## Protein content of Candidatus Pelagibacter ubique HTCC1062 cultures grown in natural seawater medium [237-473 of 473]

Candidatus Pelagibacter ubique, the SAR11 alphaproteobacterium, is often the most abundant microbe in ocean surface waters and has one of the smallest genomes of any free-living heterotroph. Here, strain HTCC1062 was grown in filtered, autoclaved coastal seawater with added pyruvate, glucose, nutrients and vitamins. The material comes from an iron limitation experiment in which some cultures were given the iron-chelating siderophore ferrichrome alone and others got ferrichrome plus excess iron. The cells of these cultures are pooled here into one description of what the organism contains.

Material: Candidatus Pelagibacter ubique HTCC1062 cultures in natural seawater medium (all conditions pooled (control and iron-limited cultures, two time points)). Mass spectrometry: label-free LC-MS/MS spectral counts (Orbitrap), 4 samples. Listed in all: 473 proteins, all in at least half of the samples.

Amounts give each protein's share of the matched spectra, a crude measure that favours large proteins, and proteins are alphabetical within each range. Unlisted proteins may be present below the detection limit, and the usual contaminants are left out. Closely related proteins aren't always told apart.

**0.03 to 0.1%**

| id | protein name |
| --- | --- |
| YP_265431.1 | acetolactate synthase 3 catalytic subunit (gi |
| YP_265439.1 | hypothetical protein SAR11_0011 (gi |
| YP_265440.1 | fumarate hydratase (gi |
| YP_265461.1 | cell division protein MraZ (gi |
| YP_265465.1 | RNA polymerase sigma factor RpoD (gi |
| YP_265472.1 | Outer membrane autotransporter (gi |
| YP_265485.1 | anti-sigma regulatory factor (gi |
| YP_265495.1 | type II secretion PilY1 (gi |
| YP_265562.1 | cytochrome c oxidase polypeptide II (cytochrome aa3 subunit 2) (gi |
| YP_265589.1 | ATP-dependent RNA helicase (gi |
| YP_265594.1 | protein for maturation of antibiotic MccB17 (gi |
| YP_265624.1 | two-component system response regulator (gi |
| YP_265633.1 | 50S ribosomal protein L28 (gi |
| YP_265661.1 | 2-oxoglutarate dehydrogenase E1 (gi |
| YP_265670.1 | aspartate-semialdehyde dehydrogenase (gi |
| YP_265674.1 | acyl-CoA dehydrogenase (gi |
| YP_265677.1 | isopropylmalate isomerase large subunit (gi |
| YP_265681.1 | signal recognition particle protein (gi |
| YP_265701.1 | (S)-2-hydroxy-acid oxidase (gi |
| YP_265731.1 | methylenetetrahydrofolate dehydrogenase (gi |
| YP_265801.1 | tryptophanyl-tRNA synthetase (gi |
| YP_265802.1 | NifU-like domain-containing protein (gi |
| YP_265833.1 | 30S ribosomal protein S20 (gi |
| YP_265865.1 | 50S ribosomal protein L35 (gi |
| YP_265868.1 | phenylalanine-tRNA ligase (gi |
| YP_265897.1 | deoxycytidine triphosphate deaminase (gi |
| YP_265903.1 | histidyl-tRNA synthetase (gi |
| YP_265943.1 | protein release factor class I (gi |
| YP_265951.1 | acetolactate synthase II large chain (gi |
| YP_266012.1 | 5-formyltetrahydrofolate cyclo-ligase (gi |
| YP_266033.1 | exonuclease VII small subunit (gi |
| YP_266036.1 | chorismate synthase (gi |
| YP_266068.1 | phosphatidylserine decarboxylase (gi |
| YP_266073.1 | hypothetical protein SAR11_0650 (gi |
| YP_266085.1 | LamB/YcsF family protein (gi |
| YP_266115.1 | SlyX family protein (gi |
| YP_266166.1 | phenylacetic acid degradation protein (gi |
| YP_266194.1 | short chain dehydrogenase (gi |
| YP_266203.1 | ACP phosphodiesterase (gi |
| YP_266210.1 | cysteine synthase A (gi |
| YP_266211.1 | serine O-acetyltransferase (gi |
| YP_266222.1 | histidinol dehydrogenase (gi |
| YP_266241.1 | sulfide dehydrogenase (gi |
| YP_266277.1 | alcohol dehydrogenase (gi |
| YP_266278.1 | peptidyl-prolyl isomerase (gi |
| YP_266281.1 | aldehyde dehydrogenase (gi |
| YP_266282.1 | MmsB-like protein (gi |
| YP_266300.1 | ATP-dependent protease La (gi |
| YP_266319.1 | prolyl-tRNA synthetase (gi |
| YP_266370.1 | transcriptional regulator (gi |
| YP_266373.1 | dihydroxy-acid dehydratase (gi |
| YP_266386.1 | segregation and condensation protein b (gi |
| YP_266390.1 | serine-tRNA ligase (gi |
| YP_266395.1 | excinuclease ABC subunit A (gi |
| YP_266396.1 | single-strand binding protein (ssb) (gi |
| YP_266418.1 | ETC complex I subunit region (gi |
| YP_266460.1 | hypothetical protein SAR11_1050 (gi |
| YP_266461.1 | delta-aminolevulinic acid dehydratase (gi |
| YP_266502.1 | 30S ribosomal protein S11 (gi |
| YP_266511.1 | 30S ribosomal protein S14 (gi |
| YP_266513.1 | 50S ribosomal protein L24 (gi |
| YP_266516.1 | 50S ribosomal protein L29 (gi |
| YP_266519.1 | 50S ribosomal protein L22 (gi |
| YP_266532.1 | 50S ribosomal protein L10 (gi |
| YP_266566.1 | ribonucleotide-diphosphate reductase subunit alpha (gi |
| YP_266569.1 |  |
| YP_266661.1 | dimethylglycine dehydrogenase (gi |
| YP_266694.1 | glutamine amidotransferase (gi |
| YP_266696.1 | aldehyde dehydrogenase (gi |
| YP_266781.1 | 2-isopropylmalate synthase (gi |

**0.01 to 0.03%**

| id | protein |
| --- | --- |
| YP_265437.1 |  |
| YP_265444.1 | DNA ligase (gi |
| YP_265469.1 | carbamoyl-phosphate synthase large subunit (gi |
| YP_265484.1 | sulfate transporter/antisigma-factor antagonist STAS (gi |
| YP_265490.1 | type 4 fimbrial biogenesis protein PilO (gi |
| YP_265491.1 | type II secretion (gi |
| YP_265508.1 | excinuclease ABC subunit B (gi |
| YP_265523.1 | peptidyl-tRNA hydrolase (gi |
| YP_265525.1 | ubiquinol-cytochrome-c reductase (gi |
| YP_265540.1 | DsbA-like protein (gi |
| YP_265546.1 | H+-transporting two-sector ATPase (subunit b) (gi |
| YP_265581.2 | hypothetical protein SAR11_0156 (gi |
| YP_265583.1 | isoleucyl-tRNA synthetase (gi |
| YP_265600.1 | dapA-like protein (gi |
| YP_265608.1 | phosphoribosyltransferase (gi |
| YP_265615.1 | AcrB/AcrD/AcrF family protein (gi |
| YP_265625.1 | DNA polymerase I (gi |
| YP_265646.1 |  |
| YP_265657.1 | H+-transporting two-sector ATPase (F0F1-type ATP synthase) delta chain (gi |
| YP_265663.1 | succinyl-CoA synthetase subunit beta (SCS-beta) (gi |
| YP_265666.1 | succinate dehydrogenase iron-sulfur subunit (gi |
| YP_265676.1 | 3-isopropylmalate dehydratase (gi |
| YP_265679.1 | tRNA (guanine-N(1)-)-methyltransferase (gi |
| YP_265683.1 | cell division particle (gi |
| YP_265696.2 | alcohol dehydrogenase (gi |
| YP_265703.1 | aspartate transaminase (gi |
| YP_265704.1 | l-lactate dehydrogenase (gi |
| YP_265718.1 | argininosuccinate synthase (gi |
| YP_265727.1 | deoxyribodipyrimidine photolyase-like protein (gi |
| YP_265746.1 | bifunctional purine biosynthesis protein (gi |
| YP_265753.1 | histidine triad (HIT) protein (gi |
| YP_265755.1 | imidazole glycerol phosphate synthase subunit HisF (gi |
| YP_265756.1 | phosphoribosylformimino-5-aminoimidazole carboxamide ribotide isomerase (gi |
| YP_265759.1 | ATP-dependent protease peptidase subunit (gi |
| YP_265762.1 | translocase (gi |
| YP_265779.1 | chromosome partitioning protein (gi |
| YP_265808.1 | PhoH-like protein (gi |
| YP_265815.1 | 30S ribosomal protein S15 (gi |
| YP_265821.1 | 3-hydroxydecanoyl-ACP dehydratase (gi |
| YP_265840.1 | thiol:disulfide interchange protein (gi |
| YP_265849.1 | ferredoxin (gi |
| YP_265853.1 | Acetyl-CoA acetyltransferase (gi |
| YP_265859.1 | glutamate synthase large subunit (gi |
| YP_265864.1 | translation initiation factor IF-3 (gi |
| YP_265866.1 | 50S ribosomal protein L20 (gi |
| YP_265881.1 | peptide deformylase (gi |
| YP_265889.1 | HAD-superfamily hydrolase (gi |
| YP_265900.1 | histidinol dehydrogenase (gi |
| YP_265906.1 | DNA recombination protein (gi |
| YP_265908.1 | exodeoxyribonuclease I (gi |
| YP_265913.1 | tryptophan synthase subunit beta (gi |
| YP_265923.1 | ribonuclease D (gi |
| YP_265925.1 | hypothetical protein SAR11_0500 (gi |
| YP_265930.1 | 3-deoxy-manno-octulosonate cytidylyltransferase (gi |
| YP_265936.1 | acetyl-CoA carboxylase (gi |
| YP_265937.1 | preprotein translocase subunit SecA (gi |
| YP_265977.1 | DegT/DnrJ/EryC1/StrS aminotransferase (gi |
| YP_265994.1 | gdpmannose 4,6-dehydratase (gi |
| YP_266005.1 | extragenic suppressor protein suhB (gi |
| YP_266011.1 | transketolase (gi |
| YP_266016.1 | hypothetical protein SAR11_0592 (gi |
| YP_266018.1 | inner membrane protein TolQ (gi |
| YP_266039.1 | S49 family peptidase (gi |
| YP_266041.1 | glycyl-tRNA synthetase subunit beta (gi |
| YP_266050.1 | ferredoxin (gi |
| YP_266066.1 | alanyl-tRNA synthetase (gi |
| YP_266074.1 | GMP synthase (gi |
| YP_266075.1 | lactoylglutathione lyase (gi |
| YP_266110.1 | glycine amidinotransferase (gi |
| YP_266111.1 | threonine aldolase (gi |
| YP_266114.1 | nucleotide-binding protein (gi |
| YP_266155.1 | peptide chain release factor 2 (gi |
| YP_266161.1 | cysteine desulfurase (gi |
| YP_266164.1 | selenocysteine lyase chain A (gi |
| YP_266180.1 | sulfite oxidase subunit YedY (gi |
| YP_266199.1 | 6-phosphogluconate dehydrogenase (gi |
| YP_266233.1 | ABC transporter ATP-binding protein (gi |
| YP_266255.1 | adenylylsulfate reductase membrane anchor (gi |
| YP_266269.1 | ABC transporter ATP-binding protein (gi |
| YP_266273.1 | fumarylacetoacetate (FAA) hydrolase family protein (gi |
| YP_266280.1 | short chain dehydrogenase (gi |
| YP_266288.1 | short chain dehydrogenase (gi |
| YP_266302.1 | NADH dehydrogenase subunit B (gi |
| YP_266304.1 | NADH dehydrogenase subunit D (gi |
| YP_266306.1 | NADH dehydrogenase I subunit F (gi |
| YP_266317.1 | metallo-beta-lactamase family protein (gi |
| YP_266337.1 | LexA repressor (gi |
| YP_266338.1 | indole-3-glycerol phosphate synthase (gi |
| YP_266342.1 | SurA-like protein (gi |
| YP_266353.1 | CTP synthetase (gi |
| YP_266372.1 | valine-tRNA ligase (gi |
| YP_266378.1 | oxidoreductase YiaK (gi |
| YP_266394.1 | hypothetical protein SAR11_0982 (gi |
| YP_266397.1 | DNA gyrase subunit A (gi |
| YP_266446.1 | fatty acid/phospholipid synthesis protein PlsX (gi |
| YP_266450.1 | membrane-bound proton-translocating pyrophosphatase (gi |
| YP_266457.1 | transcriptional regulator NrdR (gi |
| YP_266472.1 | lytic murein transglycosylase (gi |
| YP_266487.1 | Holliday junction resolvase (gi |
| YP_266503.1 | 30S ribosomal protein S13 (gi |
| YP_266504.1 | adenylate kinase (gi |
| YP_266517.1 | 50S ribosomal protein L16 (gi |
| YP_266518.1 | 30S ribosomal protein S3 (gi |
| YP_266546.1 | phosphoribosylformylglycinamidine (FGAM) synthase (gi |
| YP_266560.1 | phosphoglycolate phosphatase (gi |
| YP_266567.1 | phosphomannomutase (gi |
| YP_266575.1 | hypothetical protein SAR11_1167 (gi |
| YP_266585.1 | phosphate uptake regulatory protein PhoU (gi |
| YP_266600.1 | hypothetical protein SAR11_1189 (gi |
| YP_266609.1 | transferase (gi |
| YP_266617.1 | hypothetical protein SAR11_1207 (gi |
| YP_266632.1 | cytochrome c' (gi |
| YP_266651.1 | transcriptional regulator (gi |
| YP_266654.1 | phosphoribosyl-AMP cyclohydrolase (gi |
| YP_266659.1 | electron transfer flavoprotein subunit alpha (gi |
| YP_266669.1 | cytidylyltransferase (gi |
| YP_266676.1 | hypothetical protein SAR11_1268 (gi |
| YP_266703.1 | flavin-containing monooxygenase (gi |
| YP_266715.1 | GXGXG motif-containing protein (gi |
| YP_266724.1 | glutamine synthetase (gi |
| YP_266731.1 | hypothetical protein SAR11_1323 (gi |
| YP_266735.1 | acetylornithine deacetylase (gi |
| YP_266737.1 | agmatinase (gi |
| YP_266746.1 | X-Pro dipeptidase (gi |
| YP_266760.1 | pyrroline-5-carboxylate reductase (gi |
| YP_266767.1 | high-affinity branched-chain amino acid transport permease (gi |
| YP_266772.1 | SelR domain-containing protein (gi |
| YP_266775.1 | D-amino-acid dehydrogenase (gi |

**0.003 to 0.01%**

| gene or accession | description |
| --- | --- |
| YP_265442.1 | DNA helicase II (gi |
| YP_265529.1 | coproporphyrinogen III oxidase (gi |
| YP_265564.1 | (S)-2-haloacid dehalogenase (gi |
| YP_265566.1 | glutamate synthetase (gi |
| YP_265647.1 | glutamate 5-kinase (gi |
| YP_265687.1 | amidase (gi |
| YP_265782.1 | leucyl-tRNA synthetase (gi |
| YP_265851.1 | ATP-dependent helicase (gi |
| YP_265867.1 | phenylalanyl-tRNA synthetase subunit alpha (gi |
| YP_265891.1 | inner membrane protein translocase component YidC (gi |
| YP_265924.1 | NADH-ubiquinone oxireductase (gi |
| YP_265931.1 | prephenate dehydratase (gi |
| YP_265954.1 | cyclopropane-fatty-acyl-phospholipid synthase (gi |
| YP_266009.1 | phosphoglycerate kinase (gi |
| YP_266040.1 | glycyl-tRNA synthetase subunit alpha (gi |
| YP_266045.1 | GcvT-like aminomethyltransferase protein (gi |
| YP_266101.1 | formate dehydrogenase subunit alpha (fdhF-2) (gi |
| YP_266102.2 | NAD-dependent formate dehydrogenase subunit beta (gi |
| YP_266120.1 | glutamate--cysteine ligase (gi |
| YP_266189.1 | NAGC-like transcription regulator (gi |
| YP_266201.1 | phosphoenolpyruvate carboxylase (gi |
| YP_266223.1 | phosphate acetyltransferase (phosphotransacetylase) (gi |
| YP_266275.1 | short chain dehydrogenase (gi |
| YP_266305.1 | NADH dehydrogenase I subunit E (gi |
| YP_266307.1 | NADH dehydrogenase subunit G (gi |
| YP_266329.1 | hypothetical protein SAR11_0913 (gi |
| YP_266364.1 | potassium transporter peripheral membrane protein (gi |
| YP_266382.1 | arginine-tRNA ligase (gi |
| YP_266392.1 | protein-export membrane protein SECD (gi |
| YP_266415.1 | glutathione peroxidase (gi |
| YP_266544.1 | adenylosuccinate lyase (gi |
| YP_266565.1 | ribonucleotide-diphosphate reductase subunit beta (gi |
| YP_266570.1 | hypothetical protein SAR11_1162 (gi |
| YP_266589.1 | phosphate ABC transporter (gi |
| YP_266610.1 | hypothetical protein SAR11_1199 (gi |
| YP_266624.1 | hypothetical protein SAR11_1214 (gi |
| YP_266717.1 | hypothetical protein SAR11_1309 (gi |
| YP_266741.1 | 3-hydroxyacyl-CoA dehydrogenase (gi |
| YP_266758.1 | branched-chain amino acid ABC transporter ATP-binding protein (gi |